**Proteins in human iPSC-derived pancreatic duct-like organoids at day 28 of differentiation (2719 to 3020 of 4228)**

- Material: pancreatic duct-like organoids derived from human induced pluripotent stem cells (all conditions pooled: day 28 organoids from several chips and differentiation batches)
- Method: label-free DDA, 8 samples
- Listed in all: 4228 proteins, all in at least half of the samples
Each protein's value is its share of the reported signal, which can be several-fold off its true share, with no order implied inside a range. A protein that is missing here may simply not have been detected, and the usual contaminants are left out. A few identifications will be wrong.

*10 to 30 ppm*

| gene | description |
| --- | --- |
| AAR2 | Protein AAR2 homolog |
| ABCB10 | ATP-binding cassette sub-family B member 10, mitochondrial |
| ABI1 | Abl interactor 1 |
| ACBD5 | Acyl-CoA-binding domain-containing protein 5 |
| ACOX3 | Peroxisomal acyl-coenzyme A oxidase 3 |
| ACSS1 | Acetyl-coenzyme A synthetase 2-like, mitochondrial |
| ADGRG6 | Adhesion G-protein coupled receptor G6 |
| AGPAT5 | 1-acyl-sn-glycerol-3-phosphate acyltransferase epsilon |
| AIF1L | Allograft inflammatory factor 1-like |
| AKT1 | RAC-alpha serine/threonine-protein kinase |
| ALG1 | Chitobiosyldiphosphodolichol beta-mannosyltransferase |
| AMACR | Alpha-methylacyl-CoA racemase |
| ANO6 | Anoctamin-6 |
| ARFGAP1 | ADP-ribosylation factor GTPase-activating protein 1 |
| ARHGEF2 | Rho guanine nucleotide exchange factor 2 |
| ARL15 | ADP-ribosylation factor-like protein 15 |
| ARL2BP | ADP-ribosylation factor-like protein 2-binding protein |
| ARMC10 | Armadillo repeat-containing protein 10 |
| ARPP19 | cAMP-regulated phosphoprotein 19 |
| ATG5 | Autophagy protein 5 |
| AUH | Methylglutaconyl-CoA hydratase, mitochondrial |
| B4GALT4 | Beta-1,4-galactosyltransferase 4 |
| BABAM2 | BRISC and BRCA1-A complex member 2 |
| BAG3 | BAG family molecular chaperone regulator 3 |
| BCAP29 | B-cell receptor-associated protein 29 |
| BCAT1 | Branched-chain-amino-acid aminotransferase, cytosolic |
| BPGM | Bisphosphoglycerate mutase |
| BPIFA1 | BPI fold-containing family A member 1 |
| BRCC3 | Lys-63-specific deubiquitinase BRCC36 |
| BRIX1 | Ribosome biogenesis protein BRX1 homolog |
| C11orf68 | UPF0696 protein C11orf68 |
| CADM4 | Cell adhesion molecule 4 |
| CAMK2G | Calcium/calmodulin-dependent protein kinase type II subunit gamma |
| CAPN5 | Calpain-5 |
| CDHR5 | Cadherin-related family member 5 |
| CDS2 | Phosphatidate cytidylyltransferase 2 |
| CETN2 | Centrin-2 |
| CGGBP1 | CGG triplet repeat-binding protein 1 |
| CHAMP1 | Chromosome alignment-maintaining phosphoprotein 1 |
| CLRN3 | Clarin-3 |
| CLUH | Clustered mitochondria protein homolog |
| CMTR1 | Cap-specific mRNA (nucleoside-2'-O-)-methyltransferase 1 |
| COG2 | Conserved oligomeric Golgi complex subunit 2 |
| COG3 | Conserved oligomeric Golgi complex subunit 3 |
| COG5 | Conserved oligomeric Golgi complex subunit 5 |
| COL2A1 | Collagen alpha-1(II) chain |
| COMMD4 | COMM domain-containing protein 4 |
| COQ9 | Ubiquinone biosynthesis protein COQ9, mitochondrial |
| CPQ | Carboxypeptidase Q |
| CPTP | Ceramide-1-phosphate transfer protein |
| CRIP2 | Cysteine-rich protein 2 |
| CRNN | Cornulin |
| CRYAB | Alpha-crystallin B chain |
| CTTNBP2NL | CTTNBP2 N-terminal-like protein |
| CYP2W1 | Cytochrome P450 2W1 |
| DBR1 | Lariat debranching enzyme |
| DCX | Neuronal migration protein doublecortin |
| DDX19A | ATP-dependent RNA helicase DDX19A |
| DDX23 | Probable ATP-dependent RNA helicase DDX23 |
| DLK1 | Protein delta homolog 1 |
| DNAJA3 | DnaJ homolog subfamily A member 3, mitochondrial |
| DPAGT1 | UDP-N-acetylglucosamine--dolichyl-phosphate N-acetylglucosaminephosphotransferase |
| DRG2 | Developmentally-regulated GTP-binding protein 2 |
| DYNLT3 | Dynein light chain Tctex-type 3 |
| EDC3 | Enhancer of mRNA-decapping protein 3 |
| EEF1A2 | Elongation factor 1-alpha 2 |
| EI24 | Etoposide-induced protein 2.4 homolog |
| EIF1 | Eukaryotic translation initiation factor 1 |
| EMC10 | ER membrane protein complex subunit 10 |
| EMC4 | ER membrane protein complex subunit 4 |
| EMC8 | ER membrane protein complex subunit 8 |
| ENTPD5 | Nucleoside diphosphate phosphatase ENTPD5 |
| EPB41L1 | Band 4.1-like protein 1 |
| EPDR1 | Mammalian ependymin-related protein 1 |
| EPS8L3 | Epidermal growth factor receptor kinase substrate 8-like protein 3 |
| ERP27 | Endoplasmic reticulum resident protein 27 |
| ESRP1 | Epithelial splicing regulatory protein 1 |
| EXOC8 | Exocyst complex component 8 |
| EXOSC4 | Exosome complex component RRP41 |
| EXOSC5 | Exosome complex component RRP46 |
| EXOSC8 | Exosome complex component RRP43 |
| F3 | Tissue factor |
| FABP3 | Fatty acid-binding protein, heart |
| FABP7 | Fatty acid-binding protein, brain |
| FADD | FAS-associated death domain protein |
| FAM114A2 | Protein FAM114A2 |
| FAM136A | Protein FAM136A |
| FAM50A | Protein FAM50A |
| FARP1 | FERM, ARHGEF and pleckstrin domain-containing protein 1 |
| FCGRT | IgG receptor FcRn large subunit p51 |
| FILIP1L | Filamin A-interacting protein 1-like |
| FKBP7 | Peptidyl-prolyl cis-trans isomerase FKBP7 |
| FN3KRP | Ketosamine-3-kinase |
| FXR2 | RNA-binding protein FXR2 |
| GABPA | GA-binding protein alpha chain |
| GALT | Galactose-1-phosphate uridylyltransferase |
| GCC2 | GRIP and coiled-coil domain-containing protein 2 |
| GCLM | Glutamate--cysteine ligase regulatory subunit |
| GDE1 | Glycerophosphodiester phosphodiesterase 1 |
| GGPS1 | Geranylgeranyl pyrophosphate synthase |
| GIGYF2 | GRB10-interacting GYF protein 2 |
| GLRX | Glutaredoxin-1 |
| GLRX5 | Glutaredoxin-related protein 5, mitochondrial |
| GNL1 | Guanine nucleotide-binding protein-like 1 |
| GNPAT | Dihydroxyacetone phosphate acyltransferase |
| GOLGA5 | Golgin subfamily A member 5 |
| GOLGA7 | Golgin subfamily A member 7 |
| GOSR1 | Golgi SNAP receptor complex member 1 |
| GRN | Progranulin |
| GTF2F1 | General transcription factor IIF subunit 1 |
| HARS2 | Histidine--tRNA ligase, mitochondrial |
| HERC4 | Probable E3 ubiquitin-protein ligase HERC4 |
| HIGD1A | HIG1 domain family member 1A, mitochondrial |
| HIP1 | Huntingtin-interacting protein 1 |
| HMOX1 | Heme oxygenase 1 |
| HS1BP3 | HCLS1-binding protein 3 |
| IBA57 | Iron-sulfur cluster assembly factor IBA57, mitochondrial |
| IDH3G | Isocitrate dehydrogenase [NAD] subunit gamma, mitochondrial |
| INTS3 | Integrator complex subunit 3 |
| ITGB4 | Integrin beta-4 |
| ITGB6 | Integrin beta-6 |
| ITPRID2 | Protein ITPRID2 |
| KDELR2 | ER lumen protein-retaining receptor 2 |
| KLC2 | Kinesin light chain 2 |
| KPNA1 | Importin subunit alpha-5 |
| LAMB3 | Laminin subunit beta-3 |
| LAMTOR4 | Ragulator complex protein LAMTOR4 |
| LLGL1 | Lethal(2) giant larvae protein homolog 1 |
| LSM12 | Protein LSM12 |
| LSM14B | Protein LSM14 homolog B |
| LSM4 | U6 snRNA-associated Sm-like protein LSm4 |
| LSM8 | U6 snRNA-associated Sm-like protein LSm8 |
| LUC7L3 | Luc7-like protein 3 |
| MAD1L1 | Mitotic spindle assembly checkpoint protein MAD1 |
| MAP7 | Ensconsin |
| MCUR1 | Mitochondrial calcium uniporter regulator 1 |
| MGMT | Methylated-DNA--protein-cysteine methyltransferase |
| MIA2 | Melanoma inhibitory activity protein 2 |
| MIEN1 | Migration and invasion enhancer 1 |
| MRPL1 | Large ribosomal subunit protein uL1m |
| MRPL10 | Large ribosomal subunit protein uL10m |
| MRPL22 | Large ribosomal subunit protein uL22m |
| MRPL39 | Large ribosomal subunit protein mL39 |
| MRPL41 | Large ribosomal subunit protein mL41 |
| MRPL43 | Large ribosomal subunit protein mL43 |
| MRPL9 | Large ribosomal subunit protein bL9m |
| MRPS16 | Small ribosomal subunit protein bS16m |
| MRPS28 | Small ribosomal subunit protein bS1m |
| MRPS35 | Small ribosomal subunit protein mS35 |
| MRPS9 | Small ribosomal subunit protein uS9m |
| MSI1 | RNA-binding protein Musashi homolog 1 |
| MTHFD1L | Monofunctional C1-tetrahydrofolate synthase, mitochondrial |
| NAPG | Gamma-soluble NSF attachment protein |
| NCAPG | Condensin complex subunit 3 |
| NCBP2 | Nuclear cap-binding protein subunit 2 |
| NFKB2 | Nuclear factor NF-kappa-B p100 subunit |
| NFU1 | NFU1 iron-sulfur cluster scaffold homolog, mitochondrial |
| NIP7 | 60S ribosome subunit biogenesis protein NIP7 homolog |
| NOLC1 | Nucleolar and coiled-body phosphoprotein 1 |
| NOMO1 | BOS complex subunit NOMO1 |
| NUDT12 | NAD-capped RNA hydrolase NUDT12 |
| NUDT4B | Diphosphoinositol polyphosphate phosphohydrolase NUDT4B |
| NUP85 | Nuclear pore complex protein Nup85 |
| OGT | UDP-N-acetylglucosamine--peptide N-acetylglucosaminyltransferase 110 kDa subunit |
| OSBPL11 | Oxysterol-binding protein-related protein 11 |
| OSGEP | tRNA N6-adenosine threonylcarbamoyltransferase |
| P4HA2 | Prolyl 4-hydroxylase subunit alpha-2 |
| PANK4 | 4'-phosphopantetheine phosphatase |
| PAPOLA | Poly(A) polymerase alpha |
| PAPSS2 | Bifunctional 3'-phosphoadenosine 5'-phosphosulfate synthase 2 |
| PAXX | Protein PAXX |
| PBX1 | Pre-B-cell leukemia transcription factor 1 |
| PCSK1N | ProSAAS |
| PHACTR4 | Phosphatase and actin regulator 4 |
| PIN4 | Peptidyl-prolyl cis-trans isomerase NIMA-interacting 4 |
| PKN2 | Serine/threonine-protein kinase N2 |
| PLCG1 | 1-phosphatidylinositol 4,5-bisphosphate phosphodiesterase gamma-1 |
| PLRG1 | Pleiotropic regulator 1 |
| PLXNA1 | Plexin-A1 |
| POGLUT1 | Protein O-glucosyltransferase 1 |
| POLR2G | DNA-directed RNA polymerase II subunit RPB7 |
| POLR2L | DNA-directed RNA polymerases I, II, and III subunit RPABC5 |
| PPAT | Amidophosphoribosyltransferase |
| PPME1 | Protein phosphatase methylesterase 1 |
| PPP2R5C | Serine/threonine-protein phosphatase 2A 56 kDa regulatory subunit gamma isoform |
| PREX2 | Phosphatidylinositol 3,4,5-trisphosphate-dependent Rac exchanger 2 protein |
| PRODH | Proline dehydrogenase 1, mitochondrial |
| PRPS2 | Ribose-phosphate pyrophosphokinase 2 |
| PRRC2A | Protein PRRC2A |
| PSMF1 | Proteasome inhibitor PI31 subunit |
| PSMG1 | Proteasome assembly chaperone 1 |
| PTER | N-acetyltaurine hydrolase |
| PTGFRN | Prostaglandin F2 receptor negative regulator |
| PXN | Paxillin |
| PYCR3 | Pyrroline-5-carboxylate reductase 3 |
| RAB43 | Ras-related protein Rab-43 |
| RABAC1 | Prenylated Rab acceptor protein 1 |
| RAD23A | UV excision repair protein RAD23 homolog A |
| RAI14 | Ankycorbin |
| RBM12B | RNA-binding protein 12B |
| RBM42 | RNA-binding protein 42 |
| RDH13 | Retinol dehydrogenase 13 |
| RDH14 | Retinol dehydrogenase 14 |
| REPS1 | RalBP1-associated Eps domain-containing protein 1 |
| RETREG3 | Reticulophagy regulator 3 |
| RFC5 | Replication factor C subunit 5 |
| RFT1 | Man(5)GlcNAc(2)-PP-dolichol translocation protein RFT1 |
| RHOG | Rho-related GTP-binding protein RhoG |
| RHOT1 | Mitochondrial Rho GTPase 1 |
| RNASE7 | Ribonuclease 7 |
| RNF13 | E3 ubiquitin-protein ligase RNF13 |
| RNF170 | E3 ubiquitin-protein ligase RNF170 |
| RNPS1 | RNA-binding protein with serine-rich domain 1 |
| RPP30 | Ribonuclease P protein subunit p30 |
| RPS27A | Ubiquitin-ribosomal protein eS31 fusion protein |
| RRAGA | Ras-related GTP-binding protein A |
| RRAS2 | Ras-related protein R-Ras2 |
| RTL1 | Retrotransposon-like protein 1 |
| SAP130 | Histone deacetylase complex subunit SAP130 |
| SAP30BP | SAP30-binding protein |
| SARM1 | NAD(+) hydrolase SARM1 |
| SART1 | U4/U6.U5 tri-snRNP-associated protein 1 |
| SAT2 | Thialysine N-epsilon-acetyltransferase |
| SDF2L1 | Stromal cell-derived factor 2-like protein 1 |
| SDF4 | 45 kDa calcium-binding protein |
| SERPINB8 | Serpin B8 |
| SH3BGRL | Adapter SH3BGRL |
| SH3BP1 | SH3 domain-binding protein 1 |
| SIL1 | Nucleotide exchange factor SIL1 |
| SLC12A2 | Solute carrier family 12 member 2 |
| SLC19A3 | Thiamine transporter 2 |
| SLC39A14 | Metal cation symporter ZIP14 |
| SLC39A7 | Zinc transporter SLC39A7 |
| SMAD2 | Mothers against decapentaplegic homolog 2 |
| SMAD3 | Mothers against decapentaplegic homolog 3 |
| SMAP | Small acidic protein |
| SMARCD1 | SWI/SNF-related matrix-associated actin-dependent regulator of chromatin subfamily D member 1 |
| SMCHD1 | Structural maintenance of chromosomes flexible hinge domain-containing protein 1 |
| SMPDL3A | Cyclic GMP-AMP phosphodiesterase SMPDL3A |
| SMYD5 | Protein-lysine N-trimethyltransferase SMYD5 |
| SNW1 | SNW domain-containing protein 1 |
| SON | Protein SON |
| SPART | Spartin |
| SPNS1 | Protein spinster homolog 1 |
| SQLE | Squalene monooxygenase |
| SQSTM1 | Sequestosome-1 |
| SRC | Proto-oncogene tyrosine-protein kinase Src |
| SRP72 | Signal recognition particle subunit SRP72 |
| SST | Somatostatin |
| STAG2 | Cohesin subunit SA-2 |
| STAT2 | Signal transducer and activator of transcription 2 |
| STAU1 | Double-stranded RNA-binding protein Staufen homolog 1 |
| STK26 | Serine/threonine-protein kinase 26 |
| STRIP1 | Striatin-interacting protein 1 |
| STRN3 | Striatin-3 |
| STRN4 | Striatin-4 |
| STX18 | Syntaxin-18 |
| SUPV3L1 | ATP-dependent RNA helicase SUPV3L1, mitochondrial |
| TAF15 | TATA-binding protein-associated factor 2N |
| TBCE | Tubulin-specific chaperone E |
| TBRG4 | FAST kinase domain-containing protein 4 |
| TCN1 | Transcobalamin-1 |
| THOC3 | THO complex subunit 3 |
| TIMM23B | Mitochondrial import inner membrane translocase subunit Tim23B |
| TIMM9 | Mitochondrial import inner membrane translocase subunit Tim9 |
| TLE1 | Transducin-like enhancer protein 1 |
| TMBIM1 | Protein lifeguard 3 |
| TMBIM6 | Bax inhibitor 1 |
| TMEM120A | Transmembrane protein 120A |
| TMEM214 | Transmembrane protein 214 |
| TMOD1 | Tropomodulin-1 |
| TMX4 | Thioredoxin-related transmembrane protein 4 |
| TP53I11 | Tumor protein p53-inducible protein 11 |
| TRIOBP | TRIO and F-actin-binding protein |
| TRIP6 | Thyroid receptor-interacting protein 6 |
| TRNT1 | CCA tRNA nucleotidyltransferase 1, mitochondrial |
| TUBGCP2 | Gamma-tubulin complex component 2 |
| UBA5 | Ubiquitin-like modifier-activating enzyme 5 |
| UBE2G1 | Ubiquitin-conjugating enzyme E2 G1 |
| UBE4A | Ubiquitin conjugation factor E4 A |
| UBFD1 | Ubiquitin domain-containing protein UBFD1 |
| UBL5 | Ubiquitin-like protein 5 |
| UBQLN2 | Ubiquilin-2 |
| UBQLN4 | Ubiquilin-4 |
| UFSP2 | Ufm1-specific protease 2 |
| USP15 | Ubiquitin carboxyl-terminal hydrolase 15 |
| VILL | Villin-like protein |
| VMA21 | Vacuolar ATPase assembly integral membrane protein VMA21 |
| VMP1 | Vacuole membrane protein 1 |
| VPS18 | Vacuolar protein sorting-associated protein 18 homolog |
| VPS35L | VPS35 endosomal protein-sorting factor-like |
| VSIG1 | V-set and immunoglobulin domain-containing protein 1 |
| WASF2 | Actin-binding protein WASF2 |
| WLS | Protein wntless homolog |
| WRNIP1 | ATPase WRNIP1 |
| XAB2 | Pre-mRNA-splicing factor SYF1 |
| XRCC1 | DNA repair protein XRCC1 |
| YIF1B | Protein YIF1B |
| YTHDF3 | YTH domain-containing family protein 3 |
| ZC3H14 | Zinc finger CCCH domain-containing protein 14 |
| ZFPL1 | Zinc finger protein-like 1 |
| ZPR1 | Zinc finger protein ZPR1 |